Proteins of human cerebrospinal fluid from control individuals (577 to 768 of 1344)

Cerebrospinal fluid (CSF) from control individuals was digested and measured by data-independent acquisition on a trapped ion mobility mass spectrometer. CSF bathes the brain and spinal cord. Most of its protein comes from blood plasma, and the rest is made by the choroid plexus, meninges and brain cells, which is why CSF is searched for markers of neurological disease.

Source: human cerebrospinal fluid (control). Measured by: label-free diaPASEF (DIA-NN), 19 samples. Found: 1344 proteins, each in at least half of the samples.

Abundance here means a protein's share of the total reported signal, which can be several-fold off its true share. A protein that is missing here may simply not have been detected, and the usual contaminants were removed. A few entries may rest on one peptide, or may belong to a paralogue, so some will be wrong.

rank	gene	name	share (ppm)	detected_in
577	SEMA6D	Semaphorin-6D	52	19/19
578	C11orf87	Uncharacterized protein C11orf87	52	19/19
579	SHBG	Sex hormone-binding globulin	52	19/19
580	CYTL1	Cytokine-like protein 1	52	19/19
581	ADGRB1	Adhesion G protein-coupled receptor B1	52	19/19
582	MYDGF	Myeloid-derived growth factor	52	19/19
583	LDHA	L-lactate dehydrogenase A chain	52	19/19
584	CHRD	Chordin	52	19/19
585	CA4	Carbonic anhydrase 4	52	19/19
586	FGFR2	Fibroblast growth factor receptor 2	52	19/19
587	GSTO1	Glutathione S-transferase omega-1	51	17/19
588	IGKV1D-8	Immunoglobulin kappa variable 1D-8	51	15/19
589	SERPINE2	Glia-derived nexin	50	19/19
590	GAS6	Growth arrest-specific protein 6	50	19/19
591	YIPF3	Protein YIPF3	50	11/19
592	HPR	Haptoglobin-related protein	50	19/19
593	HTRA1	Serine protease HTRA1	50	19/19
594	THBS2	Thrombospondin-2	49	19/19
595	SLC39A10	Zinc transporter ZIP10	49	19/19
596	FKBP1A	Peptidyl-prolyl cis-trans isomerase FKBP1A	49	19/19
597	VSIG4	V-set and immunoglobulin domain-containing protein 4	49	19/19
598	MERTK	Tyrosine-protein kinase Mer	49	19/19
599	XXYLT1	Xyloside xylosyltransferase 1	49	19/19
600	EXTL3	Exostosin-like 3	48	18/19
601	CLN5	Bis(monoacylglycero)phosphate synthase CLN5	48	19/19
602	FSTL3	Follistatin-related protein 3	48	19/19
603	CHST8	Carbohydrate sulfotransferase 8	48	19/19
604	NID2	Nidogen-2	48	19/19
605	B3GNT2	N-acetyllactosaminide beta-1,3-N-acetylglucosaminyltransferase 2	48	19/19
606	CDH15	Cadherin-15	48	19/19
607	LAMC1	Laminin subunit gamma-1	48	19/19
608	CBLN1	Cerebellin-1	48	19/19
609	PCDHGC5	Protocadherin gamma-C5	48	19/19
610	IGHV3-64	Immunoglobulin heavy variable 3-64	48	19/19
611	LAIR1	Leukocyte-associated immunoglobulin-like receptor 1	48	19/19
612	FOLR2	Folate receptor beta	48	19/19
613	SDF4	45 kDa calcium-binding protein	47	19/19
614	GSTP1	Glutathione S-transferase P	47	19/19
615	CNTN6	Contactin-6	47	19/19
616	CST6	Cystatin-M	47	19/19
617	LAMA2	Laminin subunit alpha-2	47	19/19
618	LDLRAD3	Low-density lipoprotein receptor class A domain-containing protein 3	47	19/19
619	PROC	Vitamin K-dependent protein C	47	19/19
620	MINPP1	Multiple inositol polyphosphate phosphatase 1	46	19/19
621	TXN	Thioredoxin	46	19/19
622	PAPLN	Papilin	46	19/19
623	MLEC	Malectin	46	19/19
624	PCDH17	Protocadherin-17	46	19/19
625	GANAB	Neutral alpha-glucosidase AB	45	19/19
626	IGLV2-14	Immunoglobulin lambda variable 2-14	45	13/19
627	SHISA5	Protein shisa-5	45	14/19
628	SEMA3F	Semaphorin-3F	45	19/19
629	LGMN	Legumain	45	17/19
630	MCM2	DNA replication licensing factor MCM2	45	12/19
631	LFNG	Beta-1,3-N-acetylglucosaminyltransferase lunatic fringe	44	19/19
632	CFP	Properdin	44	19/19
633	COMP	Cartilage oligomeric matrix protein	44	19/19
634	MANSC1	MANSC domain-containing protein 1	44	18/19
635	TAFA2	Chemokine-like protein TAFA-2	44	19/19
636	OLFML3	Olfactomedin-like protein 3	44	19/19
637	SIGLEC14	Sialic acid-binding Ig-like lectin 14	43	18/19
638	IGKV1-12	Immunoglobulin kappa variable 1-12	43	17/19
639	RGMA	Repulsive guidance molecule A	43	19/19
640	SORT1	Sortilin	42	19/19
641	ROBO1	Roundabout homolog 1	42	19/19
642	B4GALT1	Beta-1,4-galactosyltransferase 1	42	19/19
643	NRP1	Neuropilin-1	41	19/19
644	OLFM2	Noelin-2	41	18/19
645	MMP14	Matrix metalloproteinase-14	41	19/19
646	EMILIN2	EMILIN-2	41	16/19
647	FGFR3	Fibroblast growth factor receptor 3	41	19/19
648	PLXNB1	Plexin-B1	41	19/19
649	SEMA6A	Semaphorin-6A	40	19/19
650	GNS	N-acetylglucosamine-6-sulfatase	40	19/19
651	AP2B1	AP-2 complex subunit beta	40	19/19
652	CDH18	Cadherin-18	40	19/19
653	PRG4	Proteoglycan 4	40	19/19
654	ASPH	Aspartyl/asparaginyl beta-hydroxylase	39	19/19
655	NOTCH3	Neurogenic locus notch homolog protein 3	39	19/19
656	MANBA	Beta-mannosidase	39	19/19
657	IGKV1-16	Immunoglobulin kappa variable 1-16	39	18/19
658	SNED1	Sushi, nidogen and EGF-like domain-containing protein 1	39	19/19
659	SEMA3B	Semaphorin-3B	38	19/19
660	IGLV4-69	Immunoglobulin lambda variable 4-69	38	16/19
661	DNAJC3	DnaJ homolog subfamily C member 3	38	19/19
662	TIMP4	Metalloproteinase inhibitor 4	38	19/19
663	RPS3	Small ribosomal subunit protein uS3	38	12/19
664	PARK7	Parkinson disease protein 7	38	19/19
665	PRRT1	Proline-rich transmembrane protein 1	38	19/19
666	DDR1	Epithelial discoidin domain-containing receptor 1	38	19/19
667	TMEM59L	Transmembrane protein 59-like	37	19/19
668	SFRP4	Secreted frizzled-related protein 4	37	19/19
669	DPP6	A-type potassium channel modulatory protein DPP6	37	19/19
670	OLFML2A	Olfactomedin-like protein 2A	37	18/19
671	PTPRR	Receptor-type tyrosine-protein phosphatase R	37	19/19
672	CDH5	Cadherin-5	37	19/19
673	CELSR2	Cadherin EGF LAG seven-pass G-type receptor 2	37	19/19
674	F13B	Coagulation factor XIII B chain	37	19/19
675	LBP	Lipopolysaccharide-binding protein	37	19/19
676	GPLD1	Phosphatidylinositol-glycan-specific phospholipase D	36	19/19
677	XYLT1	Xylosyltransferase 1	36	19/19
678	GALNT13	Polypeptide N-acetylgalactosaminyltransferase 13	36	19/19
679	SELENBP1	Methanethiol oxidase	36	19/19
680	LAMB1	Laminin subunit beta-1	36	19/19
681	IGKV1D-13	Immunoglobulin kappa variable 1D-13	36	14/19
682	EFNA3	Ephrin-A3	35	19/19
683	IGF2R	Cation-independent mannose-6-phosphate receptor	35	19/19
684	SFRP1	Secreted frizzled-related protein 1	35	17/19
685	CHAD	Chondroadherin	35	19/19
686	SCUBE2	Signal peptide, CUB and EGF-like domain-containing protein 2	35	19/19
687	ST8SIA3	Alpha-N-acetylneuraminate alpha-2,8-sialyltransferase ST8SIA3	35	19/19
688	NRP2	Neuropilin-2	35	19/19
689	MRC1	Macrophage mannose receptor 1	35	19/19
690	CTSO	Cathepsin O	34	19/19
691	LYNX1	Ly-6/neurotoxin-like protein 1	34	18/19
692	IGKV1-37	Probable non-functional immunoglobulinn kappa variable 1-37	34	12/19
693	EFNB2	Ephrin-B2	34	19/19
694	ECRG4	Augurin	34	18/19
695	UNC5C	Netrin receptor UNC5C	34	19/19
696	IGHD	Immunoglobulin heavy constant delta	34	17/19
697	FAIM2	Protein lifeguard 2	34	19/19
698	KIAA0319	Dyslexia-associated protein KIAA0319	34	19/19
699	SH3BGRL3	SH3 domain-binding glutamic acid-rich-like protein 3	34	16/19
700	ADA2	Adenosine deaminase 2	34	19/19
701	GAP43	Neuromodulin	34	19/19
702	MAN1B1	Endoplasmic reticulum mannosyl-oligosaccharide 1,2-alpha-mannosidase	34	19/19
703	PROCR	Endothelial protein C receptor	33	19/19
704	YWHAZ	14-3-3 protein zeta/delta	33	19/19
705	PLOD1	Procollagen-lysine,2-oxoglutarate 5-dioxygenase 1	33	19/19
706	HAPLN2	Hyaluronan and proteoglycan link protein 2	33	18/19
707	PCDHAC2	Protocadherin alpha-C2	33	19/19
708	PRAP1	Proline-rich acidic protein 1	33	18/19
709	RUVBL2	RuvB-like 2	33	11/19
710	NENF	Neudesin	33	19/19
711	CEMIP	Cell migration-inducing and hyaluronan-binding protein	33	19/19
712	B3GALNT1	UDP-GalNAc:beta-1,3-N-acetylgalactosaminyltransferase 1	33	18/19
713	CD99L2	CD99 antigen-like protein 2	32	19/19
714	MSLN	Mesothelin	32	18/19
715	RNASE6	Ribonuclease K6	32	19/19
716	SPON2	Spondin-2	32	19/19
717	GOLM2	Protein GOLM2	32	19/19
718	HYOU1	Hypoxia up-regulated protein 1	32	19/19
719	LYVE1	Lymphatic vessel endothelial hyaluronic acid receptor 1	32	19/19
720	CFHR4	Complement factor H-related protein 4	32	19/19
721	MST1	Hepatocyte growth factor-like protein	32	19/19
722	CHST15	Carbohydrate sulfotransferase 15	32	19/19
723	CACHD1	VWFA and cache domain-containing protein 1	32	19/19
724	GDI1	Rab GDP dissociation inhibitor alpha	31	19/19
725	PPT1	Palmitoyl-protein thioesterase 1	31	19/19
726	SPRING1	SREBP regulating gene protein	31	19/19
727	VWF	von Willebrand factor	31	19/19
728	IGHV1-69D	Immunoglobulin heavy variable 1-69D	31	17/19
729	CNTN3	Contactin-3	31	19/19
730	PVR	Poliovirus receptor	31	19/19
731	C1QTNF3	Complement C1q tumor necrosis factor-related protein 3	30	19/19
732	GALNT6	Polypeptide N-acetylgalactosaminyltransferase 6	30	19/19
733	ITGBL1	Integrin beta-like protein 1	30	19/19
734	TCN2	Transcobalamin-2	30	19/19
735	GPNMB	Transmembrane glycoprotein NMB	30	19/19
736	CDH8	Cadherin-8	30	19/19
737	CD99	CD99 antigen	30	19/19
738	SEMA6B	Semaphorin-6B	30	16/19
739	DCC	Netrin receptor DCC	30	19/19
740	TREM2	Triggering receptor expressed on myeloid cells 2	30	19/19
741	ADAM9	Disintegrin and metalloproteinase domain-containing protein 9	30	19/19
742	CNTNAP5	Contactin-associated protein-like 5	30	19/19
743	CDH1	Cadherin-1	29	19/19
744	FAM20C	Extracellular serine/threonine protein kinase FAM20C	29	19/19
745	STC2	Stanniocalcin-2	29	19/19
746	PGAM1	Phosphoglycerate mutase 1	29	19/19
747	TAFA1	Chemokine-like protein TAFA-1	29	14/19
748	CTSS	Cathepsin S	29	19/19
749	IGLV1-40	Immunoglobulin lambda variable 1-40	29	18/19
750	CBLN2	Cerebellin-2	29	18/19
751	TYRO3	Tyrosine-protein kinase receptor TYRO3	29	19/19
752	ADAM23	Disintegrin and metalloproteinase domain-containing protein 23	29	19/19
753	CDH20	Cadherin-20	28	19/19
754	ISLR2	Immunoglobulin superfamily containing leucine-rich repeat protein 2	28	19/19
755	CD109	CD109 antigen	28	19/19
756	BLMH	Bleomycin hydrolase	28	19/19
757	IGLV9-49	Immunoglobulin lambda variable 9-49	28	16/19
758	HGFAC	Hepatocyte growth factor activator serine protease	28	19/19
759	CHST10	Carbohydrate sulfotransferase 10	28	19/19
760	BCAM	Basal cell adhesion molecule	28	19/19
761	PCSK2	Neuroendocrine convertase 2	28	19/19
762	PRDX6	Peroxiredoxin-6	28	19/19
763	LAMA5	Laminin subunit alpha-5	28	19/19
764	IGKV1-8	Immunoglobulin kappa variable 1-8	28	19/19
765	IGHV2-70	Immunoglobulin heavy variable 2-70	27	17/19
766	ESAM	Endothelial cell-selective adhesion molecule	27	19/19
767	FGL2	Fibroleukin	27	19/19
768	THBS4	Thrombospondin-4	27	19/19